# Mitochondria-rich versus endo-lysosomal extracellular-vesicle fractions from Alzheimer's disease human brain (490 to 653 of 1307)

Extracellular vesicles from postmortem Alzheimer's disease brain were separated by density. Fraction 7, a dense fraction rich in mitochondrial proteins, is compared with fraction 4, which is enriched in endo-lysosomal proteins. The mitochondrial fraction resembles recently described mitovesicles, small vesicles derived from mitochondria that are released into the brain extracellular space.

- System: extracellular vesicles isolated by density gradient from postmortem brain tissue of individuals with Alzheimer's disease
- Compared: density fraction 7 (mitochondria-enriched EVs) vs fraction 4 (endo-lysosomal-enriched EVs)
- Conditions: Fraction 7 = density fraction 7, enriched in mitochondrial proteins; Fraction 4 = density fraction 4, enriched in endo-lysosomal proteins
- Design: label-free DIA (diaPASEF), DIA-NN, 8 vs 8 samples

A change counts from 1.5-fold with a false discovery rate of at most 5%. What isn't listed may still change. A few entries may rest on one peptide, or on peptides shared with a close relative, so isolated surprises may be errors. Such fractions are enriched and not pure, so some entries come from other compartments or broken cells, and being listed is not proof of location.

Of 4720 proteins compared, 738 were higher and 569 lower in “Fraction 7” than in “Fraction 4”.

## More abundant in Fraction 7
Dehydrogenase/reductase SDR family member 4 (DHRS4): 3.9x, q=0.007; Testis-expressed protein 15 (TEX15): 3.9x, q=0.0003; Transmembrane protein 160 (TMEM160): 3.8x, q=0.0006; MICOS complex subunit MIC19 (CHCHD3): 3.8x, q=0.0002; tRNA methyltransferase 10 homolog C (TRMT10C): 3.8x, q=0.01; Histone H2B type 1-J (H2BC11/H2BC17/H2BC3/…): 3.8x, q=0.005; Citrate synthase, mitochondrial (CS): 3.8x, q=0.001; Protein transport protein Sec61 subunit gamma (SEC61G): 3.8x, q=0.02; Grancalcin (GCA): 3.8x, q=0.0002; Metaxin-3 (MTX3): 3.8x, q=0.0001; Peroxisomal acyl-coenzyme A oxidase 2 (ACOX2): 3.8x, q=0.0007; Mitochondrial amidoxime reducing component 2 (MTARC2): 3.7x, q=9e-05; Ornithine aminotransferase, mitochondrial (OAT): 3.7x, q=1e-05; Peroxisomal multifunctional enzyme type 2 (HSD17B4): 3.7x, q=3e-06; Alkyldihydroxyacetonephosphate synthase, peroxisomal (AGPS): 3.7x, q=3e-06; Heat shock protein 75 kDa, mitochondrial (TRAP1): 3.7x, q=8e-06; Stress-70 protein, mitochondrial (HSPA9): 3.7x, q=0.0002; Isocitrate dehydrogenase [NAD] subunit beta, mitochondrial (IDH3B): 3.6x, q=2e-05; Electron transfer flavoprotein-ubiquinone oxidoreductase, mitochondrial (ETFDH): 3.6x, q=0.0002; Peroxisomal carnitine O-octanoyltransferase (CROT): 3.6x, q=0.004; Prosaposin (PSAP): 3.6x, q=0.0003; Protein NipSnap homolog 1 (NIPSNAP1): 3.6x, q=3e-05; Mitochondrial ubiquitin ligase activator of NFKB 1 (MUL1): 3.5x, q=0.008.
5'-nucleotidase domain-containing protein 3 (NT5DC3): 3.5x, q=7e-05; Prostaglandin E synthase 2 (PTGES2): 3.5x, q=7e-05; Carnitine O-palmitoyltransferase 2, mitochondrial (CPT2): 3.5x, q=0.004; D-glutamate cyclase, mitochondrial (DGLUCY): 3.5x, q=7e-05; ATP-binding cassette sub-family D member 3 (ABCD3): 3.5x, q=0.0002; Mitochondrial inner membrane m-AAA protease component AFG3L2 (AFG3L2): 3.4x, q=0.0002; Collagen alpha-1(VI) chain (COL6A1): 3.4x, q=0.03; Mitochondrial import inner membrane translocase subunit Tim13 (TIMM13): 3.4x, q=0.04; Mitochondrial import inner membrane translocase subunit Tim17-B (TIMM17B): 3.4x, q=0.0001; 2-oxoisovalerate dehydrogenase subunit alpha, mitochondrial (BCKDHA): 3.4x, q=0.008; Saccharopine dehydrogenase-like oxidoreductase (SCCPDH): 3.4x, q=5e-05; Carnitine O-acetyltransferase (CRAT): 3.4x, q=2e-05; Proton-coupled zinc antiporter SLC30A9, mitochondrial (SLC30A9): 3.4x, q=0.0005; Annexin A7 (ANXA7): 3.4x, q=7e-06; Pyruvate carboxylase, mitochondrial (PC): 3.4x, q=0.0002; Mitochondrial adenyl nucleotide antiporter SLC25A23 (SLC25A23): 3.4x, q=0.0004; 3-ketoacyl-CoA thiolase, peroxisomal (ACAA1): 3.4x, q=4e-06; Cytochrome c oxidase assembly protein COX20, mitochondrial (COX20): 3.4x, q=0.02; Glutathione S-transferase kappa 1 (GSTK1): 3.4x, q=4e-05; Malate dehydrogenase, mitochondrial (MDH2): 3.4x, q=0.0004; Hyaluronan and proteoglycan link protein 2 (HAPLN2): 3.3x, q=0.0008; 1-acyl-sn-glycerol-3-phosphate acyltransferase epsilon (AGPAT5): 3.3x, q=4e-05; Peroxisomal acyl-coenzyme A oxidase 3 (ACOX3): 3.3x, q=3e-05.
Mitochondrial pyruvate carrier 1 (MPC1): 3.3x, q=0.001; NADH dehydrogenase [ubiquinone] 1 alpha subcomplex assembly factor 2 (NDUFAF2): 3.3x, q=0.01; 2-oxoglutarate dehydrogenase-like, mitochondrial (OGDHL): 3.3x, q=0.03; Complement component 1 Q subcomponent-binding protein, mitochondrial (C1QBP): 3.3x, q=3e-05; NADP-dependent malic enzyme, mitochondrial (ME3): 3.3x, q=6e-05; Single-stranded DNA-binding protein, mitochondrial (SSBP1): 3.3x, q=4e-05; 10 kDa heat shock protein, mitochondrial (HSPE1): 3.3x, q=0.0004; Sulfide:quinone oxidoreductase, mitochondrial (SQOR): 3.3x, q=9e-05; Peroxisomal acyl-coenzyme A oxidase 1 (ACOX1): 3.3x, q=2e-05; Ubiquinone biosynthesis monooxygenase COQ6, mitochondrial (COQ6): 3.3x, q=0.004; Calcium-independent phospholipase A2-gamma (PNPLA8): 3.3x, q=0.0001; Sideroflexin-4 (SFXN4): 3.3x, q=0.01; Protein NipSnap homolog 3A (NIPSNAP3A): 3.3x, q=7e-05; Protein NipSnap homolog 2 (NIPSNAP2): 3.2x, q=8e-06; Dol-P-Man:Man(5)GlcNAc(2)-PP-Dol alpha-1,3-mannosyltransferase (ALG3): 3.2x, q=0.04; D-beta-hydroxybutyrate dehydrogenase, mitochondrial (BDH1): 3.2x, q=6e-05; Glutamine amidotransferase-like class 1 domain-containing protein 3, mitochondrial (GATD3): 3.2x, q=3e-05; Cytoskeleton-associated protein 4 (CKAP4): 3.2x, q=8e-06; Malonyl-CoA decarboxylase, mitochondrial (MLYCD): 3.2x, q=0.001; BTB/POZ domain-containing protein 17 (BTBD17): 3.2x, q=0.003; CCR4-NOT transcription complex subunit 3 (CNOT3): 3.2x, q=0.0002; Inward rectifier potassium channel 4 (KCNJ4): 3.2x, q=0.02; Derlin-2 (DERL2): 3.2x, q=0.01.
Isoleucine--tRNA ligase, mitochondrial (IARS2): 3.2x, q=0.0003; Thymidine kinase 2, mitochondrial (TK2): 3.2x, q=8e-05; Very long chain fatty acid elongase 5 (ELOVL5): 3.1x, q=0.009; ER membrane protein complex subunit 10 (EMC10): 3.1x, q=0.005; Transcription factor A, mitochondrial (TFAM): 3.1x, q=0.0003; NAD-dependent malic enzyme, mitochondrial (ME2): 3.1x, q=7e-05; Mitochondrial import inner membrane translocase subunit TIM14 (DNAJC19): 3.1x, q=0.02; Sterol regulatory element-binding protein cleavage-activating protein (SCAP): 3.1x, q=0.001; Dihydroxyacetone phosphate acyltransferase (GNPAT): 3.1x, q=3e-05; Ubiquinone biosynthesis O-methyltransferase, mitochondrial (COQ3): 3.1x, q=0.03; Activity-regulated cytoskeleton-associated protein (ARC): 3.1x, q=0.001; Ras/Rap GTPase-activating protein SynGAP (SYNGAP1): 3.1x, q=2e-05; Protein FAM210A (FAM210A): 3x, q=0.02.

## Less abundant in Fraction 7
Gamma-enolase (ENO2): 2x, q=0.002; Nicotinate-nucleotide pyrophosphorylase [carboxylating] (QPRT): 2x, q=0.05; Aspartate aminotransferase, cytoplasmic (GOT1): 2x, q=0.0004; V-type proton ATPase subunit H (ATP6V1H): 2x, q=7e-05; Ubiquilin-2 (UBQLN2/UBQLN1): 2x, q=0.005; Breast carcinoma-amplified sequence 1 (BCAS1): 2x, q=0.0003; Endophilin-A1 (SH3GL2): 2x, q=0.0001; Moesin (MSN): 2x, q=0.0004.
Transforming protein RhoA (RHOA): 2x, q=0.002; Alpha-1-antitrypsin (SERPINA1): 2x, q=0.0004; Beta-enolase (ENO3): 2x, q=0.04; Secretogranin-3 (SCG3): 2x, q=0.0004; SH3 domain-binding glutamic acid-rich-like protein 2 (SH3BGRL2): 2x, q=0.0006; Tubulin beta-4B chain (TUBB4B/TUBB2A/TUBB2B): 1.9x, q=0.002; Solute carrier family 7 member 14 (SLC7A14): 1.9x, q=0.0002; Protein-lysine N-trimethyltransferase SMYD5 (SMYD5): 1.9x, q=0.03.
Protein 4.1 (EPB41/EPB41L3): 1.9x, q=0.002; Glyceraldehyde-3-phosphate dehydrogenase (GAPDH): 1.9x, q=0.0003; Neurosecretory protein VGF (VGF): 1.9x, q=0.05; Fatty acid-binding protein 5 (FABP5): 1.9x, q=0.0003; Frizzled-1 (FZD1): 1.9x, q=0.009; Coactosin-like protein (COTL1): 1.9x, q=0.004; Oxidation resistance protein 1 (OXR1): 1.9x, q=0.0006; Tumor protein D54 (TPD52L2): 1.9x, q=0.01.
Prothymosin alpha (PTMA): 1.9x, q=0.007; Serine/threonine-protein phosphatase CPPED1 (CPPED1): 1.9x, q=0.002; Neuroligin-1 (NLGN1/NLGN2): 1.9x, q=0.02; T-complex protein 1 subunit zeta (CCT6A): 1.9x, q=0.001; Protein MAL2 (MAL2): 1.9x, q=0.004; Superoxide dismutase [Cu-Zn] (SOD1): 1.9x, q=0.0006; Transmembrane protein 275 (TMEM275): 1.9x, q=0.008; High affinity copper uptake protein 1 (SLC31A1): 1.9x, q=0.04.
Pyruvate kinase PKM (PKM): 1.9x, q=0.0006; Farnesyl pyrophosphate synthase (FDPS): 1.9x, q=0.003; Small ubiquitin-related modifier 3 (SUMO3/SUMO2): 1.9x, q=0.01; Glutathione S-transferase omega-1 (GSTO1): 1.9x, q=0.001; Caveolin-1 (CAV1): 1.9x, q=0.001; Fumarylacetoacetase (FAH): 1.9x, q=0.001; Annexin A6 (ANXA6): 1.9x, q=0.0001; Dipeptidyl peptidase 2 (DPP7): 1.9x, q=0.0002.
Small VCP/p97-interacting protein (SVIP): 1.9x, q=0.004; Protein kinase C and casein kinase substrate in neurons protein 1 (PACSIN1): 1.9x, q=0.0004; Ubiquitin-conjugating enzyme E2 Z (UBE2Z): 1.9x, q=0.005; Ran-binding protein 3 (RANBP3): 1.9x, q=0.008; Protein HID1 (HID1): 1.9x, q=0.04; Cullin-associated NEDD8-dissociated protein 2 (CAND2/CAND1): 1.9x, q=0.01; Beta-hexosaminidase subunit alpha (HEXA): 1.9x, q=0.04; Flotillin-2 (FLOT2): 1.9x, q=0.0006.
Ras-related protein Rab-5B (RAB5B): 1.9x, q=0.001; N(G),N(G)-dimethylarginine dimethylaminohydrolase 1 (DDAH1): 1.9x, q=0.001; SH3-containing GRB2-like protein 3-interacting protein 1 (SGIP1): 1.9x, q=0.003; Beta-centractin (ACTR1B): 1.9x, q=0.002; Endothelial cell-selective adhesion molecule (ESAM): 1.9x, q=0.006; Bis(5'-adenosyl)-triphosphatase ENPP4 (ENPP4): 1.9x, q=0.005; Transferrin receptor protein 1 (TFRC): 1.9x, q=0.0004; G protein-coupled receptor kinase 5 (GRK5): 1.9x, q=0.03.
Proteasome subunit alpha type-2 (PSMA2): 1.9x, q=0.001; Cation-independent mannose-6-phosphate receptor (IGF2R): 1.9x, q=0.002; Neuroblast differentiation-associated protein AHNAK (AHNAK): 1.9x, q=0.0005; Carbonic anhydrase 4 (CA4): 1.9x, q=0.0002; Adipose-secreted signaling protein (ADISSP): 1.9x, q=0.02; Inositol polyphosphate-5-phosphatase A (INPP5A): 1.9x, q=0.0002; Nuclear transport factor 2 (NUTF2): 1.9x, q=0.003; Endophilin-A3 (SH3GL3): 1.9x, q=0.0006.
Ras-related protein Rab-33B (RAB33B): 1.9x, q=0.006; E3 ubiquitin-protein ligase HECTD3 (HECTD3): 1.9x, q=0.03; Major prion protein (PRNP): 1.9x, q=0.0002; Seizure 6-like protein (SEZ6L): 1.9x, q=0.001; Microtubule-associated protein 4 (MAP4): 1.9x, q=0.001; Inorganic pyrophosphatase (PPA1): 1.9x, q=0.001; Phosphoglycerate kinase 1 (PGK1): 1.9x, q=0.0009; Plexin domain-containing protein 2 (PLXDC2): 1.9x, q=0.003.
RNA-binding protein EWS (EWSR1): 1.9x, q=0.01; Ubiquitin-conjugating enzyme E2 K (UBE2K): 1.9x, q=0.009; RAB11-binding protein RELCH (RELCH): 1.9x, q=0.002; Glutathione S-transferase Mu 4 (GSTM4): 1.9x, q=0.02; Transitional endoplasmic reticulum ATPase (VCP): 1.9x, q=0.0003; Ras-related protein Rab-7a (RAB7A): 1.9x, q=0.001; Receptor-type tyrosine-protein phosphatase-like N (PTPRN): 1.9x, q=0.005; Tropomodulin-3 (TMOD3/TMOD2): 1.9x, q=0.03.
Flotillin-1 (FLOT1): 1.9x, q=0.0003; CKLF-like MARVEL transmembrane domain-containing protein 4 (CMTM4): 1.9x, q=0.002.